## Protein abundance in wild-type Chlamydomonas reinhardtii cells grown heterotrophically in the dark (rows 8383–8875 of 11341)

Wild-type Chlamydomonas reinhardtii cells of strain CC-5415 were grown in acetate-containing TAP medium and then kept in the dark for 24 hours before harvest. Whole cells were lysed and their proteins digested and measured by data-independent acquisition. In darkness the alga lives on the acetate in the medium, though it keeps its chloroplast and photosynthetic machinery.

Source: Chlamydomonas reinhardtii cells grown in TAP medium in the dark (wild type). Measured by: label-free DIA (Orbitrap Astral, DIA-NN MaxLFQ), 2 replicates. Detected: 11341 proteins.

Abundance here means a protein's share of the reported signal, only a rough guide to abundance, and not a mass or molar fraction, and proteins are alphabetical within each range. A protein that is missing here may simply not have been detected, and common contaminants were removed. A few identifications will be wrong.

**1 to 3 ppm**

| gene | name |
| --- | --- |
| CHLRE_01g000200v5 | SGNH hydrolase-type esterase domain-containing protein |
| CHLRE_01g003524v5 | Calmodulin |
| CHLRE_01g007200v5 | S-acyltransferase |
| CHLRE_01g007300v5 | Metallo-beta-lactamase domain-containing protein |
| CHLRE_01g007550v5 | Glycosyl transferase CAP10 domain-containing protein |
| CHLRE_01g008150v5 | Protein-serine/threonine phosphatase |
| CHLRE_01g009450v5 | J domain-containing protein |
| CHLRE_01g009500v5 | Uncharacterized protein |
| CHLRE_01g010800v5 | ubiquitinyl hydrolase 1 |
| CHLRE_01g010880v5 | Uncharacterized protein |
| CHLRE_01g010950v5 | RING-type domain-containing protein |
| CHLRE_01g018100v5 | Tyrosine specific protein phosphatases domain-containing protein |
| CHLRE_01g018750v5 | Uncharacterized protein |
| CHLRE_01g019150v5 | Gamma-tubulin complex component |
| CHLRE_01g021050v5 | Uncharacterized protein |
| CHLRE_01g022950v5 | BTB domain-containing protein |
| CHLRE_01g024250v5 | indole-3-pyruvate monooxygenase |
| CHLRE_01g024550v5 | Protein kinase domain-containing protein |
| CHLRE_01g024750v5 | C-type lectin domain-containing protein |
| CHLRE_01g025150v5 | Uncharacterized protein |
| CHLRE_01g026500v5 | Peptidase A1 domain-containing protein |
| CHLRE_01g029800v5 | Uncharacterized protein |
| CHLRE_01g031600v5 | Transmembrane protein 230 |
| CHLRE_01g034200v5 | Guanylate cyclase domain-containing protein |
| CHLRE_01g034600v5 | Uncharacterized protein |
| CHLRE_01g036800v5 | Kinesin-like protein |
| CHLRE_01g040600v5 | Uncharacterized protein |
| CHLRE_01g041050v5 | Cationic amino acid transporter C-terminal domain-containing protein |
| CHLRE_01g046237v5 | RING-type domain-containing protein |
| CHLRE_01g048600v5 | Uncharacterized protein |
| CHLRE_01g061807v5 | Bax inhibitor 1 |
| CHLRE_01g068012v5 | Pentacotripeptide-repeat region of PRORP domain-containing protein |
| CHLRE_02g076650v5 | Uncharacterized protein |
| CHLRE_02g078831v5 | CSD domain-containing protein |
| CHLRE_02g082000v5 | Adenine DNA glycosylase |
| CHLRE_02g084450v5 | Fe2OG dioxygenase domain-containing protein |
| CHLRE_02g085850v5 | Sulfatase N-terminal domain-containing protein |
| CHLRE_02g086000v5 | Sulfatase N-terminal domain-containing protein |
| CHLRE_02g089150v5 | Transcriptional adapter |
| CHLRE_02g090900v5 | Mitochondrial carrier protein |
| CHLRE_02g092200v5 | Pyrrolo-quinoline quinone repeat domain-containing protein |
| CHLRE_02g095114v5 | Uncharacterized protein |
| CHLRE_02g095129v5 | Protein kinase domain-containing protein |
| CHLRE_02g095134v5 | Methyltransferase type 11 domain-containing protein |
| CHLRE_02g095250v5 | Midasin |
| CHLRE_02g095750v5 | FAD-binding domain-containing protein |
| CHLRE_02g096551v5 | Uncharacterized protein |
| CHLRE_02g098100v5 | RING-type domain-containing protein |
| CHLRE_02g098650v5 | Uncharacterized protein |
| CHLRE_02g100750v5 | Elongator complex protein 5 |
| CHLRE_02g101250v5 | F-box domain-containing protein |
| CHLRE_02g101635v5 | Uncharacterized protein |
| CHLRE_02g103250v5 | ABC transporter, multidrug resistance associated protein |
| CHLRE_02g103450v5 | Uncharacterized protein |
| CHLRE_02g103700v5 | Uncharacterized protein |
| CHLRE_02g104150v5 | Uncharacterized protein |
| CHLRE_02g105250v5 | Uncharacterized protein |
| CHLRE_02g105400v5 | protein-tyrosine-phosphatase |
| CHLRE_02g105700v5 | Glycosyltransferase |
| CHLRE_02g106250v5 | HTH La-type RNA-binding domain-containing protein |
| CHLRE_02g106500v5 | Uncharacterized protein |
| CHLRE_02g107800v5 | non-specific serine/threonine protein kinase |
| CHLRE_02g108200v5 | Uncharacterized protein |
| CHLRE_02g108950v5 | Uncharacterized protein |
| CHLRE_02g109750v5 | Guanylate cyclase domain-containing protein |
| CHLRE_02g111550v5 | Protein kinase domain-containing protein |
| CHLRE_02g112900v5 | EamA domain-containing protein |
| CHLRE_02g112950v5 | Uncharacterized protein |
| CHLRE_02g113750v5 | Glycosyltransferase 2-like domain-containing protein |
| CHLRE_02g117813v5 | Protein kinase domain-containing protein |
| CHLRE_02g144006v5 | EF-hand domain-containing protein |
| CHLRE_02g144950v5 | Cyclic nucleotide-binding domain-containing protein |
| CHLRE_02g145200v5 | Malonyl-CoA decarboxylase |
| CHLRE_02g147750v5 | Uncharacterized protein |
| CHLRE_03g144727v5 | Peptidase S54 rhomboid domain-containing protein |
| CHLRE_03g145567v5 | Uncharacterized protein |
| CHLRE_03g145667v5 | Uncharacterized protein |
| CHLRE_03g145847v5 | RING-type domain-containing protein |
| CHLRE_03g146227v5 | Uncharacterized protein |
| CHLRE_03g148450v5 | HotDog ACOT-type domain-containing protein |
| CHLRE_03g149300v5 | Threonylcarbamoyladenosine tRNA methylthiotransferase |
| CHLRE_03g149900v5 | Uncharacterized protein |
| CHLRE_03g150251v5 | Pherophorin domain-containing protein |
| CHLRE_03g150400v5 | GPI transamidase subunit PIG-U |
| CHLRE_03g154300v5 | Flagellar associated protein |
| CHLRE_03g156800v5 | Uncharacterized protein |
| CHLRE_03g157250v5 | Protein kinase domain-containing protein |
| CHLRE_03g158400v5 | RING-type domain-containing protein |
| CHLRE_03g159100v5 | Uncharacterized protein |
| CHLRE_03g159150v5 | Protein kinase domain-containing protein |
| CHLRE_03g161900v5 | HNH nuclease domain-containing protein |
| CHLRE_03g165200v5 | Uncharacterized protein |
| CHLRE_03g165250v5 | C2H2-type domain-containing protein |
| CHLRE_03g168500v5 | Uncharacterized protein |
| CHLRE_03g173300v5 | Uncharacterized protein |
| CHLRE_03g173700v5 | Kinesin motor domain-containing protein |
| CHLRE_03g174850v5 | Uncharacterized protein |
| CHLRE_03g174900v5 | SAM domain-containing protein |
| CHLRE_03g179200v5 | Uncharacterized protein |
| CHLRE_03g184050v5 | Uncharacterized protein |
| CHLRE_03g185750v5 | U-box domain-containing protein |
| CHLRE_03g185850v5 | Carbohydrate kinase PfkB domain-containing protein |
| CHLRE_03g186250v5 | Beta-lactamase-related domain-containing protein |
| CHLRE_03g186550v5 | Telomere length regulation protein conserved domain-containing protein |
| CHLRE_03g189150v5 | Cleavage/polyadenylation specificity factor A subunit N-terminal domain-containing protein |
| CHLRE_03g191550v5 | Uncharacterized protein |
| CHLRE_03g191600v5 | Uncharacterized protein |
| CHLRE_03g192600v5 | Thymidine kinase |
| CHLRE_03g197250v5 | Uncharacterized protein |
| CHLRE_03g199400v5 | Origin recognition complex subunit 2 |
| CHLRE_03g199450v5 | Uncharacterized protein |
| CHLRE_03g200879v5 | Uncharacterized protein |
| CHLRE_03g201664v5 | Uncharacterized protein |
| CHLRE_03g203009v5 | Uncharacterized protein |
| CHLRE_03g203569v5 | Uncharacterized protein |
| CHLRE_03g203793v5 | Glycosyl transferase CAP10 domain-containing protein |
| CHLRE_03g204752v5 | mRNA (guanine-N(7))-methyltransferase |
| CHLRE_03g206350v5 | Uncharacterized protein |
| CHLRE_03g207600v5 | Uncharacterized protein |
| CHLRE_03g208721v5 | EF-hand domain-containing protein |
| CHLRE_03g212305v5 | Uncharacterized protein |
| CHLRE_04g212150v5 | Uncharacterized protein |
| CHLRE_04g214433v5 | Uncharacterized protein |
| CHLRE_04g215400v5 | Protein kinase domain-containing protein |
| CHLRE_04g217000v5 | Uncharacterized protein |
| CHLRE_04g218600v5 | VHS domain-containing protein |
| CHLRE_04g220633v5 | Uncharacterized protein |
| CHLRE_04g220850v5 | ABC transporter domain-containing protein |
| CHLRE_04g221500v5 | Methyltransferase small domain-containing protein |
| CHLRE_04g224700v5 | Uncharacterized protein |
| CHLRE_04g225000v5 | Uncharacterized protein |
| CHLRE_04g228000v5 | Rab3 GTPase-activating protein catalytic subunit |
| CHLRE_04g229650v5 | Uncharacterized protein |
| CHLRE_04g232902v5 | Uncharacterized protein |
| CHLRE_04g233102v5 | Uncharacterized protein |
| CHLRE_05g234654v5 | U-box domain-containing protein |
| CHLRE_05g234662v5 | Uncharacterized protein |
| CHLRE_05g236216v5 | Protein kinase domain-containing protein |
| CHLRE_05g237250v5 | Uncharacterized protein |
| CHLRE_05g238052v5 | Uncharacterized protein |
| CHLRE_05g239650v5 | Uncharacterized protein |
| CHLRE_05g239850v5 | Alkaline phosphatase |
| CHLRE_05g241150v5 | Condensin complex subunit 1 C-terminal domain-containing protein |
| CHLRE_05g241900v5 | Uncharacterized protein |
| CHLRE_05g242100v5 | Peptidase S8/S53 domain-containing protein |
| CHLRE_05g242200v5 | EF-hand domain-containing protein |
| CHLRE_05g243801v5 | Uncharacterized protein |
| CHLRE_05g243950v5 | Hexosyltransferase |
| CHLRE_05g244700v5 | Fe2OG dioxygenase domain-containing protein |
| CHLRE_05g245100v5 | Uncharacterized protein |
| CHLRE_05g246100v5 | O-fucosyltransferase family protein |
| CHLRE_06g248900v5 | Uncharacterized protein |
| CHLRE_06g249700v5 | Uncharacterized protein |
| CHLRE_06g252600v5 | Uncharacterized protein |
| CHLRE_06g254700v5 | Uncharacterized protein |
| CHLRE_06g257400v5 | Uncharacterized protein |
| CHLRE_06g260500v5 | EF-hand domain-containing protein |
| CHLRE_06g261850v5 | Uncharacterized protein |
| CHLRE_06g263500v5 | Uncharacterized protein |
| CHLRE_06g263602v5 | Peroxin-12 |
| CHLRE_06g265750v5 | Uncharacterized protein |
| CHLRE_06g266850v5 | GATA-type domain-containing protein |
| CHLRE_06g268650v5 | Flagellar associated protein |
| CHLRE_06g269000v5 | Uncharacterized protein |
| CHLRE_06g271100v5 | cyclin-dependent kinase |
| CHLRE_06g276300v5 | Uncharacterized protein |
| CHLRE_06g278209v5 | SCP domain-containing protein |
| CHLRE_06g278253v5 | Uncharacterized protein |
| CHLRE_06g278600v5 | Mediator of RNA polymerase II transcription subunit 21 |
| CHLRE_06g280550v5 | RRM domain-containing protein |
| CHLRE_06g281250v5 | Amine oxidase domain-containing protein |
| CHLRE_06g281500v5 | RAP domain-containing protein |
| CHLRE_06g281850v5 | Uncharacterized protein |
| CHLRE_06g282850v5 | Uncharacterized protein |
| CHLRE_06g285500v5 | Uncharacterized protein |
| CHLRE_06g288100v5 | mRNA m(6)A methyltransferase |
| CHLRE_06g290400v5 | Histone deacetylase domain-containing protein |
| CHLRE_06g296800v5 | Uncharacterized protein |
| CHLRE_06g301600v5 | alpha-1,2-Mannosidase |
| CHLRE_06g303450v5 | Uncharacterized protein |
| CHLRE_06g303536v5 | Uncharacterized protein |
| CHLRE_06g304000v5 | RING-type domain-containing protein |
| CHLRE_06g305050v5 | Endonuclease/exonuclease/phosphatase domain-containing protein |
| CHLRE_06g305350v5 | TRP C-terminal domain-containing protein |
| CHLRE_06g305700v5 | Uncharacterized protein |
| CHLRE_06g309350v5 | Uncharacterized protein |
| CHLRE_06g309951v5 | C-type lectin domain-containing protein |
| CHLRE_06g310250v5 | Uncharacterized protein |
| CHLRE_06g311450v5 | Uncharacterized protein |
| CHLRE_07g314400v5 | DNA 3'-5' helicase |
| CHLRE_07g317550v5 | FUZ/MON1/HPS1 first Longin domain-containing protein |
| CHLRE_07g317800v5 | Uncharacterized protein |
| CHLRE_07g317908v5 | RecA family profile 1 domain-containing protein |
| CHLRE_07g317950v5 | Uncharacterized protein |
| CHLRE_07g318200v5 | SET domain-containing protein |
| CHLRE_07g318651v5 | SWIRM domain-containing protein |
| CHLRE_07g319150v5 | Tyrosine specific protein phosphatases domain-containing protein |
| CHLRE_07g320250v5 | Uncharacterized protein |
| CHLRE_07g323250v5 | Uncharacterized protein |
| CHLRE_07g324500v5 | Peptidase M11 gametolysin domain-containing protein |
| CHLRE_07g326010v5 | Uncharacterized protein |
| CHLRE_07g327500v5 | C2 NT-type domain-containing protein |
| CHLRE_07g328450v5 | Chromatin modification-related protein MEAF6 |
| CHLRE_07g328700v5 | Uncharacterized protein |
| CHLRE_07g330150v5 | Uncharacterized protein |
| CHLRE_07g332786v5 | PA domain-containing protein |
| CHLRE_07g332901v5 | Pherophorin domain-containing protein |
| CHLRE_07g333500v5 | Uncharacterized protein |
| CHLRE_07g334575v5 | Uncharacterized protein |
| CHLRE_07g335050v5 | Uncharacterized protein |
| CHLRE_07g335550v5 | Uncharacterized protein |
| CHLRE_07g335600v5 | NAR1.4 |
| CHLRE_07g335650v5 | Uncharacterized protein |
| CHLRE_07g335850v5 | Uncharacterized protein |
| CHLRE_07g337050v5 | RING-type E3 ubiquitin transferase |
| CHLRE_07g340550v5 | CCHC-type domain-containing protein |
| CHLRE_07g341800v5 | Transcription factor CBF/NF-Y/archaeal histone domain-containing protein |
| CHLRE_07g342750v5 | Gfo/Idh/MocA-like oxidoreductase N-terminal domain-containing protein |
| CHLRE_07g348750v5 | CAAX prenyl protease 2/Lysostaphin resistance protein A-like domain-containing protein |
| CHLRE_07g351850v5 | N-acetyltransferase domain-containing protein |
| CHLRE_07g353850v5 | EamA domain-containing protein |
| CHLRE_07g353900v5 | Uncharacterized protein |
| CHLRE_07g354301v5 | Rhodanese domain-containing protein |
| CHLRE_07g354600v5 | Uncharacterized protein |
| CHLRE_07g354700v5 | Uncharacterized protein |
| CHLRE_07g354750v5 | Uncharacterized protein |
| CHLRE_07g354850v5 | Uncharacterized protein |
| CHLRE_08g358569v5 | Nucleotide-diphospho-sugar transferase domain-containing protein |
| CHLRE_08g360050v5 | Uncharacterized protein |
| CHLRE_08g360100v5 | Uncharacterized protein |
| CHLRE_08g360400v5 | Uncharacterized protein |
| CHLRE_08g361450v5 | Uncharacterized protein |
| CHLRE_08g365664v5 | Uncharacterized protein |
| CHLRE_08g371400v5 | RING-type E3 ubiquitin transferase |
| CHLRE_08g372750v5 | Uncharacterized protein |
| CHLRE_08g373550v5 | Nudix hydrolase domain-containing protein |
| CHLRE_08g376350v5 | Uncharacterized protein |
| CHLRE_08g376650v5 | Sulfotransferase |
| CHLRE_08g377400v5 | phytol kinase |
| CHLRE_08g380350v5 | MYND-type domain-containing protein |
| CHLRE_09g386850v5 | Uncharacterized protein |
| CHLRE_09g387356v5 | Uncharacterized protein |
| CHLRE_09g387541v5 | Nudix hydrolase domain-containing protein |
| CHLRE_09g387600v5 | Uncharacterized protein |
| CHLRE_09g387652v5 | Glycosyl transferase CAP10 domain-containing protein |
| CHLRE_09g388393v5 | EGF-like domain-containing protein |
| CHLRE_09g388430v5 | WW domain-containing protein |
| CHLRE_09g389200v5 | Methyltransferase domain-containing protein |
| CHLRE_09g389700v5 | Major facilitator superfamily (MFS) profile domain-containing protein |
| CHLRE_09g390134v5 | Protein kinase domain-containing protein |
| CHLRE_09g391319v5 | MYND-type domain-containing protein |
| CHLRE_09g391578v5 | Sucrose phosphatase-like domain-containing protein |
| CHLRE_09g392060v5 | Uncharacterized protein |
| CHLRE_09g392208v5 | Uncharacterized protein |
| CHLRE_09g392505v5 | U-box domain-containing protein |
| CHLRE_09g392542v5 | Histone methyltransferase |
| CHLRE_09g392700v5 | Uncharacterized protein |
| CHLRE_09g393300v5 | Glycosyltransferase family 92 protein |
| CHLRE_09g393600v5 | DNA replication complex GINS protein SLD5 |
| CHLRE_09g393950v5 | AAA+ ATPase domain-containing protein |
| CHLRE_09g395300v5 | MAGE domain-containing protein |
| CHLRE_09g395584v5 | PHD-type domain-containing protein |
| CHLRE_09g395700v5 | Uncharacterized protein |
| CHLRE_09g395900v5 | Uncharacterized protein |
| CHLRE_09g397105v5 | Cytochrome P450, CYP711 clan |
| CHLRE_09g397734v5 | Uncharacterized protein |
| CHLRE_09g399252v5 | Uncharacterized protein |
| CHLRE_09g400219v5 | PNPLA domain-containing protein |
| CHLRE_09g400441v5 | JmjC domain-containing protein |
| CHLRE_09g400923v5 | Uncharacterized protein |
| CHLRE_09g403000v5 | Poly(A) RNA polymerase mitochondrial-like central palm domain-containing protein |
| CHLRE_09g403250v5 | Protein kinase domain-containing protein |
| CHLRE_09g407373v5 | N-acetyltransferase domain-containing protein |
| CHLRE_09g408650v5 | Uncharacterized protein |
| CHLRE_09g412250v5 | Uncharacterized protein |
| CHLRE_10g417850v5 | U-box domain-containing protein |
| CHLRE_10g418900v5 | Non-specific serine/threonine protein kinase |
| CHLRE_10g419400v5 | PHD-type domain-containing protein |
| CHLRE_10g419450v5 | Protein kinase domain-containing protein |
| CHLRE_10g420200v5 | Pherophorin domain-containing protein |
| CHLRE_10g424200v5 | DNA polymerase II subunit 2 |
| CHLRE_10g426050v5 | PDZ domain-containing protein |
| CHLRE_10g428400v5 | Pseudouridine synthase RsuA/RluA-like domain-containing protein |
| CHLRE_10g430250v5 | EGF-like domain-containing protein |
| CHLRE_10g430300v5 | START domain-containing protein |
| CHLRE_10g432770v5 | Uncharacterized protein |
| CHLRE_10g433650v5 | SAM-dependent MTase RsmB/NOP-type domain-containing protein |
| CHLRE_10g433800v5 | Uncharacterized protein |
| CHLRE_10g433900v5 | HECT-type E3 ubiquitin transferase |
| CHLRE_10g438350v5 | Uncharacterized protein |
| CHLRE_10g442150v5 | Uncharacterized protein |
| CHLRE_10g442850v5 | DNA topoisomerase |
| CHLRE_10g443150v5 | Uncharacterized protein |
| CHLRE_10g445150v5 | 3'-5' exonuclease domain-containing protein |
| CHLRE_10g445900v5 | J domain-containing protein |
| CHLRE_10g446150v5 | Glycosyltransferase family 92 protein |
| CHLRE_10g447700v5 | Guanylate cyclase domain-containing protein |
| CHLRE_10g448350v5 | Uncharacterized protein |
| CHLRE_10g450050v5 | Uncharacterized protein |
| CHLRE_10g450900v5 | DUF1995 domain-containing protein |
| CHLRE_10g452850v5 | Uncharacterized protein |
| CHLRE_10g454000v5 | TIR domain-containing protein |
| CHLRE_10g456350v5 | Kinesin motor domain-containing protein |
| CHLRE_10g460000v5 | HAUS augmin-like complex subunit 3 N-terminal domain-containing protein |
| CHLRE_10g460532v5 | Anaphase-promoting complex subunit 2 |
| CHLRE_10g460650v5 | PPIase cyclophilin-type domain-containing protein |
| CHLRE_10g463026v5 | Kinesin motor domain-containing protein |
| CHLRE_10g464100v5 | Protein kinase domain-containing protein |
| CHLRE_10g464250v5 | Uncharacterized protein |
| CHLRE_10g465750v5 | Uncharacterized protein |
| CHLRE_10g467150v5 | Uncharacterized protein |
| CHLRE_11g467546v5 | Inositol polyphosphate-related phosphatase domain-containing protein |
| CHLRE_11g467660v5 | EGF-like domain-containing protein |
| CHLRE_11g467719v5 | Uncharacterized protein |
| CHLRE_11g467774v5 | Uncharacterized protein |
| CHLRE_11g468600v5 | Uncharacterized protein |
| CHLRE_11g469375v5 | phytol kinase |
| CHLRE_11g476100v5 | RAP domain-containing protein |
| CHLRE_11g479600v5 | Calx-beta domain-containing protein |
| CHLRE_11g479950v5 | Sugar phosphate transporter domain-containing protein |
| CHLRE_11g481800v5 | CRC domain-containing protein |
| CHLRE_11g483250v5 | Pherophorin domain-containing protein |
| CHLRE_12g484650v5 | Tudor domain-containing protein |
| CHLRE_12g484750v5 | Chlorophyllase |
| CHLRE_12g484800v5 | Protein kinase domain-containing protein |
| CHLRE_12g485600v5 | Protein kinase domain-containing protein |
| CHLRE_12g486000v5 | MYND-type domain-containing protein |
| CHLRE_12g486350v5 | Non-specific serine/threonine protein kinase |
| CHLRE_12g495050v5 | Uncharacterized protein |
| CHLRE_12g495900v5 | Peptidase M3A/M3B catalytic domain-containing protein |
| CHLRE_12g499950v5 | DUF676 domain-containing protein |
| CHLRE_12g500050v5 | WW domain-containing protein |
| CHLRE_12g502350v5 | DNA 3'-5' helicase |
| CHLRE_12g503150v5 | SF4 helicase domain-containing protein |
| CHLRE_12g505800v5 | EF-hand domain-containing protein |
| CHLRE_12g507350v5 | Uncharacterized protein |
| CHLRE_12g507950v5 | EamA domain-containing protein |
| CHLRE_12g508100v5 | Uncharacterized protein |
| CHLRE_12g509200v5 | GH16 domain-containing protein |
| CHLRE_12g512750v5 | Nephrocystin 3-like N-terminal domain-containing protein |
| CHLRE_12g513900v5 | Uncharacterized protein |
| CHLRE_12g515901v5 | Uncharacterized protein |
| CHLRE_12g517650v5 | Uncharacterized protein |
| CHLRE_12g521950v5 | Uncharacterized protein |
| CHLRE_12g523000v5 | C3H1-type domain-containing protein |
| CHLRE_12g524750v5 | Fido domain-containing protein |
| CHLRE_12g527700v5 | Guanylate cyclase domain-containing protein |
| CHLRE_12g531850v5 | Uncharacterized protein |
| CHLRE_12g532700v5 | protein-serine/threonine phosphatase |
| CHLRE_12g533850v5 | Uncharacterized protein |
| CHLRE_12g536050v5 | Phospholipid-transporting ATPase |
| CHLRE_12g542450v5 | RNA helicase |
| CHLRE_12g543050v5 | Transmembrane protein 256 homolog |
| CHLRE_12g543052v5 | FAD-binding domain-containing protein |
| CHLRE_12g545101v5 | xanthine dehydrogenase |
| CHLRE_12g547500v5 | Uncharacterized protein |
| CHLRE_12g547950v5 | Smr domain-containing protein |
| CHLRE_12g549500v5 | Thioredoxin domain-containing protein |
| CHLRE_12g551700v5 | Uncharacterized protein |
| CHLRE_12g552150v5 | Protein kinase domain-containing protein |
| CHLRE_12g555400v5 | Ycf49-like protein |
| CHLRE_12g556228v5 | FAD/NAD(P)-binding domain-containing protein |
| CHLRE_12g559100v5 | Uncharacterized protein |
| CHLRE_13g563800v5 | Myosin motor domain-containing protein |
| CHLRE_13g565000v5 | Uncharacterized protein |
| CHLRE_13g569050v5 | Uncharacterized protein |
| CHLRE_13g572732v5 | Gem-associated protein 5 TPR domain-containing protein |
| CHLRE_13g573750v5 | Uncharacterized protein |
| CHLRE_13g574050v5 | Glycosyltransferase |
| CHLRE_13g575150v5 | Uncharacterized protein |
| CHLRE_13g576350v5 | Uncharacterized protein |
| CHLRE_13g576800v5 | Fe2OG dioxygenase domain-containing protein |
| CHLRE_13g580150v5 | Molybdate-anion transporter |
| CHLRE_13g581350v5 | Uncharacterized protein |
| CHLRE_13g586500v5 | Kinesin motor domain-containing protein |
| CHLRE_13g587650v5 | Uncharacterized protein |
| CHLRE_13g588950v5 | Uncharacterized protein |
| CHLRE_13g589350v5 | VWFA domain-containing protein |
| CHLRE_13g603050v5 | Uncharacterized protein |
| CHLRE_13g603550v5 | Uncharacterized protein |
| CHLRE_13g604550v5 | Flagellar associated protein |
| CHLRE_13g606900v5 | Uncharacterized protein |
| CHLRE_14g612300v5 | SGNH hydrolase-type esterase domain-containing protein |
| CHLRE_14g615200v5 | Uncharacterized protein |
| CHLRE_14g617950v5 | EF-hand domain-containing protein |
| CHLRE_14g618000v5 | EF-hand domain-containing protein |
| CHLRE_14g621100v5 | F-box domain-containing protein |
| CHLRE_14g622050v5 | EGF-like domain-containing protein |
| CHLRE_14g622550v5 | THIF-type NAD/FAD binding fold domain-containing protein |
| CHLRE_14g622700v5 | Sugar phosphate transporter domain-containing protein |
| CHLRE_14g622800v5 | Fungal lipase-type domain-containing protein |
| CHLRE_14g625300v5 | Sodium/calcium exchanger membrane region domain-containing protein |
| CHLRE_14g625650v5 | Uncharacterized protein |
| CHLRE_14g626433v5 | Uncharacterized protein |
| CHLRE_14g626550v5 | phytol kinase |
| CHLRE_14g627150v5 | NFACT RNA-binding domain-containing protein |
| CHLRE_14g627650v5 | Translin-associated factor X-interacting protein 1 N-terminal domain-containing protein |
| CHLRE_15g635750v5 | RING-type E3 ubiquitin transferase |
| CHLRE_15g636250v5 | Uncharacterized protein |
| CHLRE_15g636950v5 | Uncharacterized protein |
| CHLRE_15g640000v5 | Uncharacterized protein |
| CHLRE_15g640600v5 | Intradiol ring-cleavage dioxygenases domain-containing protein |
| CHLRE_15g641700v5 | GCK domain-containing protein |
| CHLRE_16g648100v5 | Arp2/3 complex 41 kDa subunit |
| CHLRE_16g648250v5 | Uncharacterized protein |
| CHLRE_16g648600v5 | MYND-type domain-containing protein |
| CHLRE_16g649000v5 | Protein kinase domain-containing protein |
| CHLRE_16g650151v5 | microtubule-severing ATPase |
| CHLRE_16g651900v5 | Uncharacterized protein |
| CHLRE_16g652450v5 | Uncharacterized protein |
| CHLRE_16g652950v5 | Minichromosome loss protein Mcl1 middle region domain-containing protein |
| CHLRE_16g656150v5 | Major facilitator superfamily (MFS) profile domain-containing protein |
| CHLRE_16g657400v5 | J domain-containing protein |
| CHLRE_16g658150v5 | phytol kinase |
| CHLRE_16g658950v5 | Uncharacterized protein |
| CHLRE_16g659100v5 | Sulfotransferase |
| CHLRE_16g659800v5 | Uncharacterized protein |
| CHLRE_16g660900v5 | Kinesin motor domain-containing protein |
| CHLRE_16g661000v5 | Uncharacterized protein |
| CHLRE_16g668550v5 | FYVE-type domain-containing protein |
| CHLRE_16g669400v5 | Uncharacterized protein |
| CHLRE_16g669600v5 | Uncharacterized protein |
| CHLRE_16g670200v5 | Cysteine-rich PDZ-binding protein |
| CHLRE_16g671050v5 | phytol kinase |
| CHLRE_16g671150v5 | Uncharacterized protein |
| CHLRE_16g671200v5 | BZIP domain-containing protein |
| CHLRE_16g673150v5 | Histone deacetylase |
| CHLRE_16g676500v5 | Peptidase S9 prolyl oligopeptidase catalytic domain-containing protein |
| CHLRE_16g677050v5 | Guanylate cyclase domain-containing protein |
| CHLRE_16g677150v5 | Uncharacterized protein |
| CHLRE_16g677550v5 | Uncharacterized protein |
| CHLRE_16g677877v5 | phytol kinase |
| CHLRE_16g678101v5 | Uncharacterized protein |
| CHLRE_16g678150v5 | Uncharacterized protein |
| CHLRE_16g680117v5 | RING-type E3 ubiquitin transferase |
| CHLRE_16g680232v5 | Calponin-homology (CH) domain-containing protein |
| CHLRE_16g680650v5 | Uncharacterized protein |
| CHLRE_16g682850v5 | Uncharacterized protein |
| CHLRE_16g683100v5 | Uncharacterized protein |
| CHLRE_16g684043v5 | Aldehyde dehydrogenase domain-containing protein |
| CHLRE_16g684550v5 | 3-hydroxyisobutyrate dehydrogenase-like NAD-binding domain-containing protein |
| CHLRE_16g684827v5 | Uncharacterized protein |
| CHLRE_16g686050v5 | DUF726 domain-containing protein |
| CHLRE_16g687650v5 | Uncharacterized protein |
| CHLRE_16g688650v5 | Uncharacterized protein |
| CHLRE_16g690350v5 | VTT domain-containing protein |
| CHLRE_16g693200v5 | Uncharacterized protein |
| CHLRE_16g693300v5 | Pherophorin domain-containing protein |
| CHLRE_16g694800v5 | Glycosyl transferase CAP10 domain-containing protein |
| CHLRE_17g697934v5 | Mitochondrial inner membrane protease ATP23 |
| CHLRE_17g698550v5 | cyclin-dependent kinase |
| CHLRE_17g701350v5 | Ribonuclease |
| CHLRE_17g704450v5 | phytol kinase |
| CHLRE_17g705100v5 | Uncharacterized protein |
| CHLRE_17g705650v5 | Uncharacterized protein |
| CHLRE_17g711450v5 | t-SNARE coiled-coil homology domain-containing protein |
| CHLRE_17g716700v5 | Ubiquitin-like domain-containing protein |
| CHLRE_17g717250v5 | C2HC zinc finger plants domain-containing protein |
| CHLRE_17g718100v5 | CRAL-TRIO domain-containing protein |
| CHLRE_17g719450v5 | Protein kinase domain-containing protein |
| CHLRE_17g720261v5 | DUF676 domain-containing protein |
| CHLRE_17g723300v5 | cyclin-dependent kinase |
| CHLRE_17g725500v5 | Uncharacterized protein |
| CHLRE_17g727450v5 | Rab-GAP TBC domain-containing protein |
| CHLRE_17g727550v5 | Uncharacterized protein |
| CHLRE_17g728450v5 | Uncharacterized protein |
| CHLRE_17g730300v5 | Ankyrin repeat domain-containing protein |
| CHLRE_17g737000v5 | Uncharacterized protein |
| CHLRE_17g738550v5 | Poly [ADP-ribose] polymerase |
| CHLRE_17g740350v5 | Uncharacterized protein |
| CHLRE_17g744247v5 | Origin recognition complex subunit 3 N-terminal domain-containing protein |
| CHLRE_17g744847v5 | Uncharacterized protein |
| CHLRE_17g745647v5 | DnaJ homologue subfamily C member 28 conserved domain-containing protein |
| CHLRE_17g747697v5 | Uncharacterized protein |
| CHLRE_18g748547v5 | Uncharacterized protein |
| CHLRE_19g751147v5 | Serine-threonine/tyrosine-protein kinase catalytic domain-containing protein |
| CHLRE_40g760147v5 | EF-hand domain-containing protein |
| Cre01.g800087_4532.1.p |  |
| Cre02.g800189_4532.1.p |  |
| Cre03.g800356_4532.1.p |  |
| Cre06.g800638_4532.1.p |  |
| Cre06.g800731_4532.1.p |  |
| Cre07.g800779_4532.1.p |  |
| Cre09.g801025_4532.1.p |  |
| Cre10.g443105_4532.1.p |  |
| Cre12.g516950_4532.1.p |  |
| Cre12.g801418_4532.1.p |  |
| Cre14.g801638_4532.1.p |  |
| Cre15.g801728_4532.1.p |  |
| Cre16.g801987_4532.1.p |  |
| Cre17.g802022_4532.1.p |  |
| Cre17.g802106_4532.1.p |  |
| POB15 | Proteome of basal body protein 15 |